# Bos taurus UBAP2 – Ubiquitin associated protein 2

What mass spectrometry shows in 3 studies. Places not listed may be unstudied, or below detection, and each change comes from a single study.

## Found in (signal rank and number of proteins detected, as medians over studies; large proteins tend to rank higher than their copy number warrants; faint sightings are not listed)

  MDBK cells (Bos taurus with Caprine alphaherpesvirus 1) — #1500 of 3100 (1 study)
  testis — #1800 of 4400 (1 study)
  MDBK cells — #1500 of 3100 (1 study)

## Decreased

  primary bovine myoblast lines derived from skeletal muscle and expanded in culture; conventional differentiation medium vs undifferentiated myoblasts in myoblast medium: 3.5-fold (n=2)